Slc2a4 (Solute carrier family 2, facilitated glucose transporter member 4), Mus musculus

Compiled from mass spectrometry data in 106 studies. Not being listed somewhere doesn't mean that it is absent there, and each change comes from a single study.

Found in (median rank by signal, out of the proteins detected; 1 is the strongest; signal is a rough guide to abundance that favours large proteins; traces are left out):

cardiomyocytes; #410 of 1800 (3 studies, 330 to 2600)
adipose tissue; #780 of 6500 (1 study)
left ventricle; #710 of 4700 (6 studies, 480 to 3000)
right ventricle; #850 of 4900 (3 studies, 460 to 2400)
brown adipose tissue; #800 of 4300 (11 studies, middle half 600 to 960)
intestinal smooth muscle; #420 of 960 (1 study)
gonadal white adipose tissue; #480 of 1000 (1 study)
heart infarct border zone; #810 of 2900 (1 study)
heart; #930 of 3700 (31 studies, middle half 790 to 1300)
soleus muscle; #1200 of 4800 (5 studies, 760 to 1300)
skeletal muscle fibers; #780 of 1800 (1 study)
subcutaneous adipose tissue; #1500 of 6200 (2 studies)
subcutaneous white adipose tissue; #1500 of 6100 (3 studies, 930 to 1500)
gonadal adipose tissue; #1700 of 6400 (1 study)
gastrocnemius muscle; #1300 of 3400 (5 studies, 720 to 1500)
diaphragm; #1700 of 6100 (1 study)
tibialis anterior muscle; #1000 of 2000 (3 studies, 600 to 1200)
heart left ventricle; #1600 of 4600 (4 studies, 620 to 2500)
triceps brachii muscle; #1100 of 2000 (1 study)
visceral adipose tissue; #2000 of 6300 (2 studies)
skeletal muscle; #1500 of 3500 (14 studies, middle half 1300 to 1700)
muscle; #1600 of 3500 (2 studies, 860 to 2300)
epididymal white adipose tissue; #2400 of 6200 (3 studies, 1300 to 2400)
gonadal white adipocytes; #2700 of 7600 (1 study)
aorta; #2000 of 4200 (2 studies, 1300 to 2700)
left atrium; #2400 of 5300 (2 studies, 2000 to 2800)
aortic root; #1700 of 2400 (1 study)
thoracic aorta; #3400 of 7900 (1 study)
right atrium; #3000 of 5500 (2 studies, 2100 to 3800)
large intestine; #3500 of 7300 (1 study)
stomach; #3700 of 7700 (3 studies, 1900 to 4100)
kidney; #3800 of 7000 (6 studies, 2100 to 7300)
colon; #4300 of 8800 (3 studies, 3300 to 5600)
lung; #4200 of 7700 (2 studies, 3400 to 5100)

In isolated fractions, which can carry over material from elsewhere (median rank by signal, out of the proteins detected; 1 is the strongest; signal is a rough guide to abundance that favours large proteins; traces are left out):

skeletal muscle, soluble fraction; #450 of 3100 (1 study)
heart, membranes; #620 of 3800 (2 studies, 270 to 970)

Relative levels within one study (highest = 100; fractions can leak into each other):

heart 100, subcutaneous white adipose tissue 50, gonadal adipose tissue 48, stomach 39, down to brain 4

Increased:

crude mitochondrial fraction from brown adipose tissue of adult mice | cold (6 °C) for 7 days vs thermoneutrality (30 °C) | quantified only in cold 7 d (n=3)
kidney of C57BL/6J mice | 4 weeks vs 1 week of age | 3.9× (n=10)
isolated glomeruli of mice | anti-THSD7A IgG vs control IgG, in wild-type mice | 1.7× (n=7)
back skin of adult mice | cligosiban vs vehicle gel, both with imiquimod | 1.8× (n=6)
back skin of adult mice | anti-IL-17RA antibody vs vehicle gel, both with imiquimod | 1.5× (n=6)
subcutaneous white adipose tissue of male C57BL/6J mice | cold (5 °C) vs thermoneutral (30 °C), 3 weeks | 2.1× (n=5)

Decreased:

brown adipose tissue of mice | 12 weeks high-fat diet vs chow diet, in wild type | 1.8× (n=4)
brown adipose tissue of mice | Emc3 knockout vs floxed control | 1.8× (n=3)
medium conditioned for 24 h by gonadal white adipose tissue adipocytes from high-fat-diet-fed mice | medium from Atg7 knockout adipocytes vs medium from wild type adipocytes, both on high-fat diet | 1.8× (n=4)
hearts of 26-day-old Bud23 fl/fl mice | Bud23 knockout (Mck-Cre) vs Cre-negative littermate control | 3.1× (n=3)
heart tissue of mice | heterozygous Chchd10 mutant knock-in vs wild type | 2.4× (n=4)
hearts of mice | AAV wild-type Rbm20 vs PBS, in wild-type mice | 1.7× (n=4)
NP-40 soluble fraction of left ventricles of 14-17 week old mice | Rbm20 P635L knock-in vs wild type | 1.3× (n=6)
kidney of male mice | ischemia-reperfusion injury vs sham, both on control diet | 1.7× (n=3)
lung of adult C57BL/6J mice | Adh5 knockout vs wild type, both bleomycin-treated | 1.4× (n=3)
right ventricle of mice | Pkp2 conditional knockout vs control | 1.6× (n=5)
tibialis anterior skeletal muscle of adult mice | p300/CBP double knockout (day 5) vs wild type | 2.1× (n=3)
spleen of C57BL/6J mice | 4 weeks vs 1 week of age | 2.5× (n=10)
superior mesenteric artery of 14-week-old mice | smooth muscle-specific LRP1 knockout vs wild type | quantified only in wild type (n=4)
visceral white adipose tissue of adult male C57BL/6 mice | high-fat diet vs control diet | 2.3× (n=6)
visceral white adipose tissue of adult male C57BL/6 mice | high-fat diet in low responders vs control diet | 1.8× (n=6)

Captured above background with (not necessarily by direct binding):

anti-Caveolin3 pull-downs from mouse cardiomyocyte cell culture vs anti-IgG pull-downs from mouse cardiomyocyte cell culture | Caveolin3 pull-down vs IgG control | 21× (n=6)

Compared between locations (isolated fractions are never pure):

laser-capture microdissected regions of mouse small intestine | crypt region (Paneth cell-enriched) vs smooth muscle | 8× lower (n=3)

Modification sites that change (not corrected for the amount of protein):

S10 phosphorylation (P14142): mouse 3T3-L1 adipocytes differentiated in culture | chronic insulin vs untreated, both insulin-stimulated | 2.4× lower (n=4)
S10 phosphorylation (P14142): mouse 3T3-L1 adipocytes differentiated in culture | chronic insulin vs untreated, both unstimulated | 3.1× lower (n=4)
S10 phosphorylation (P14142): hearts of 15-week-old male FVB mice | ErbB2 knock-in with ERRα knockout vs wild type | 3.3× higher (n=5)
S488 phosphorylation (P14142): mouse 3T3-L1 adipocytes differentiated in culture | chronic insulin vs untreated, both insulin-stimulated | 1.9× lower (n=4)
S488 phosphorylation (P14142): mouse 3T3-L1 adipocytes differentiated in culture | antimycin A vs untreated, both insulin-stimulated | 1.9× higher (n=4)
S488 phosphorylation (P14142): ULK1/ULK2 double knockout mouse embryonic fibroblasts | HBSS starvation (1 h) vs fed DMEM, in ULK1-re-expressing cells | 2× lower (n=5)
S497 phosphorylation (P14142): mouse 3T3-L1 adipocytes differentiated in culture | insulin (100 nM, 10 min) vs no insulin, in control cells | quantified only in control insulin (n=6)
T486 phosphorylation (P14142): mouse 3T3-L1 adipocytes differentiated in culture | dexamethasone vs untreated, both insulin-stimulated | 1.9× higher (n=4)